## rin3 (Ras and Rab interactor 3), Danio rerio [E7FC22]

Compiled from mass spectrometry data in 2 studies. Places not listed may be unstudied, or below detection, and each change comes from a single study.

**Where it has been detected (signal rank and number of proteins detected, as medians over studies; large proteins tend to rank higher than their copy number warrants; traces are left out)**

* larval trunk; no. 4800 of 6800 (1 study)

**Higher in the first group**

* day 28 (late stationary phase) vs day 4 (early exponential phase) — zebrafish PAC2 embryonic cell line cultured cells — 2.1× (n=3)
* day 18 (early stationary phase) vs day 7 (mid-exponential phase) — zebrafish PAC2 embryonic cell line cultured cells — 1.6× (n=3)